Canis lupus Acyl-coenzyme A oxidase (ACOX1) [A0A5F4CK50]

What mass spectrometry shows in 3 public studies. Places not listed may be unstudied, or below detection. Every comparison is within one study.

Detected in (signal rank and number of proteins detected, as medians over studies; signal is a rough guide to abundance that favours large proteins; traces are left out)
  endothelial colony-forming cells [#1300 of 7200 (1 study)]

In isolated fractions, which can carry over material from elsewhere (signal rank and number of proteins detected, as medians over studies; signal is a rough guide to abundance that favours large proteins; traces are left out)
  jejunum, mucus [#510 of 3500 (1 study)]
  duodenum, mucus [#540 of 3300 (1 study)]
  ileum, mucus [#570 of 3100 (1 study)]
  cecum, mucus [#780 of 2700 (1 study)]
  distal colon, mucus [#990 of 3600 (1 study)]

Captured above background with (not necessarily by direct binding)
  claudin 1 pull-down vs GFP alone, in anti-GFP pull-downs from MDCK-C7 cells expressing tagged human claudins or GFP: 2.6× (n=4)